Title: Retinoid-inducible serine carboxypeptidase (Scpep1) in Rattus norvegicus

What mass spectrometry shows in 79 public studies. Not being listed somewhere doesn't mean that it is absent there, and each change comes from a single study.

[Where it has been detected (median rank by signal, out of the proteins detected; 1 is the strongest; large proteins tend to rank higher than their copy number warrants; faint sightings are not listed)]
- periodontal ligament | rank 30 of 190 (1 study)
- urine | rank 150 of 1900 (1 study)
- bone marrow mesenchymal stromal cells | rank 420 of 7300 (1 study)
- kidney | rank 360 of 4000 (6 studies, 250 to 570)
- cardiomyocyte-neuron co-culture | rank 370 of 2500 (1 study)
- kidney tubules | rank 580 of 5900 (1 study)
- R28 cells | rank 510 of 4200 (1 study)
- Sertoli cells | rank 550 of 4400 (1 study)
- skin | rank 320 of 780 (1 study)
- cardiac fibroblasts | rank 710 of 2800 (1 study)
- spleen | rank 700 of 2600 (1 study)
- lung | rank 1000 of 5100 (3 studies, 940 to 1100)
- ovary | rank 710 of 2400 (1 study)
- glomerulus | rank 1200 of 6200 (1 study)
- cochlea | rank 730 of 2000 (1 study)
- right atrium | rank 1300 of 5700 (1 study)
- colon | rank 720 of 1800 (1 study)
- cultured neuronal cells | rank 1300 of 6300 (1 study)
- neurointermediate lobe of pituitary | rank 1500 of 7400 (2 studies, 1300 to 1700)
- INS-1E cells | rank 1400 of 6300 (2 studies, 780 to 2000)
- right ventricle | rank 1300 of 5300 (1 study)
- C6 cells | rank 510 of 770 (1 study)
- left atrium | rank 1400 of 5600 (1 study)
- liver | rank 1100 of 3500 (10 studies, middle half 1000 to 1200)
- left ventricle | rank 1400 of 5400 (1 study)
- NR8383 cells | rank 1600 of 6000 (1 study)
- thymus | rank 1300 of 3800 (1 study)
- cardiomyocytes | rank 1400 of 4000 (3 studies, 920 to 1400)
- prostate | rank 1400 of 3900 (1 study)
- skeletal muscle | rank 1400 of 3400 (1 study)
- RCS cells | rank 1500 of 3400 (1 study)
- medial prefrontal cortex | rank 1700 of 4500 (1 study)
- submandibular gland | rank 1700 of 4700 (1 study)
- primary hepatocytes | rank 1200 of 2200 (1 study)
- heart ventricle | rank 1200 of 2100 (1 study)
- cerebellar white matter | rank 1900 of 4900 (1 study)
- astrocytes | rank 1400 of 2200 (2 studies, 490 to 2200)
- heart left ventricle | rank 1700 of 3300 (4 studies, 1100 to 2700)
- PC12 cells | rank 1900 of 3700 (2 studies, 1800 to 2000)
- cerebral cortex | rank 1900 of 3900 (1 study)
- hippocampus | rank 2600 of 6800 (4 studies, 2000 to 3600)
- oligodendrocyte precursor cells | rank 1800 of 3400 (1 study)
- heart | rank 2100 of 4400 (7 studies, 1000 to 2700)
- frontal cortex | rank 2200 of 4800 (1 study)
- INS-1 832/13 cells | rank 1800 of 3200 (1 study)
- spinal cord | rank 2500 of 5500 (4 studies, 1900 to 3100)
- testis | rank 1900 of 3000 (4 studies, 1500 to 2100)
- INS-1 cells | rank 2500 of 5000 (1 study)
- spermatocytes | rank 2400 of 4300 (1 study)
- spermatids | rank 2400 of 4200 (1 study)
- cerebellum molecular layer | rank 2700 of 5100 (1 study)
- trigeminal ganglion | rank 2700 of 4800 (1 study)
- neocortex | rank 2300 of 3300 (1 study)
- nucleus accumbens | rank 3100 of 5900 (2 studies, 1800 to 4400)
- heart primordium | rank 3800 of 7200 (1 study)
- atrial cardiomyocytes | rank 3100 of 4400 (1 study)
- primitive heart tube | rank 4700 of 7100 (1 study)

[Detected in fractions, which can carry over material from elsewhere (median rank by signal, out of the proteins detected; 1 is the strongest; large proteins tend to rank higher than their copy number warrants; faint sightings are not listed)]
- outer renal cortex, depleted of abundant proteins | rank 120 of 1500 (1 study)
- juxtamedullary renal cortex, depleted of abundant proteins | rank 140 of 1500 (1 study)
- INS-1E cells, membranes | rank 1100 of 9300 (1 study)
- L6 myoblasts, membranes | rank 1200 of 6200 (1 study)

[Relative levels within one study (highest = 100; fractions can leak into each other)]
- kidney 100, spleen 33, liver 21, lung 15, down to brain 4
- kidney 100, lung 22, skeletal muscle 12, testis 8
- fractions of INS-1E cells: membranes 100, whole 53, nucleus 18, cytoplasm 6

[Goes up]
- right brain hemisphere of postnatal day 7 Wistar rat pups | hypoxia-ischemia with placebo vs sham surgery | 1.6-fold (n=12)
- right cerebral cortex of adult rats | MCAO with 7 days reperfusion vs sham | 2.2-fold (n=4)
- right cerebral cortex of adult rats | MCAO with 14 days reperfusion vs sham | 1.8-fold (n=4)
- membrane-enriched fraction of rat L6 myoblast cell line differentiated into myotubes | 3 days of differentiation vs undifferentiated myoblasts | 1.4-fold (n=3)
- neonatal rat ventricular myocytes in culture | Tbx18 transduction vs GFP transduction | 1.3-fold (n=5)

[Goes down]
- angiotumoroids of primary rat breast tumor cells co-cultured with adipose-derived microvascular fragments in low-attachment culture vs spheroids of rat adipose-derived microvascular fragments grown in low-attachment culture | angiotumoroid (tumor cells plus microvascular fragments) vs microvascular fragment spheroid | 1.5-fold (n=4)
- colonic epithelial cells isolated from male Wistar Munich rats | bile acid diet (1% w/w, 10 days) vs control diet | 2-fold (n=5)

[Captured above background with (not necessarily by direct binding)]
- streptavidin pull-downs of pacSph-labelled sphingolipid-protein complexes from Sgpl1-knockout rat Ins1E cells | UV crosslinking vs no UV, after pacSph labelling | 19-fold (n=4, technical repeats)

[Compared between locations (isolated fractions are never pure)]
- Rattus norvegicus INS-1E cells | cytoplasm vs total lysate | 11-fold lower (n=3)
- Rattus norvegicus INS-1E cells | membrane fraction vs total lysate | 1.5-fold higher (n=3)
- Rattus norvegicus INS-1E cells | nucleus vs total lysate | 2.7-fold lower (n=3)
- Rattus norvegicus | kidney vs lung | 7-fold higher (n=8, technical repeats)
- Rattus norvegicus | kidney vs liver | 4.4-fold higher (n=3)
- Rattus norvegicus | tubules vs glomeruli, after ex vivo perifusion | 4.7-fold higher (n=3)
- Rattus norvegicus | liver vs brain | 4.9-fold higher (n=8, technical repeats)
- Rattus norvegicus | lung vs kidney | 5-fold lower (n=4)
- Rattus norvegicus | leg muscle vs kidney | 7.7-fold lower (n=4)
- Rattus norvegicus | testis vs liver, both fresh frozen | 1.7-fold lower (n=4)
- Rattus norvegicus | testis vs kidney | 12-fold lower (n=4)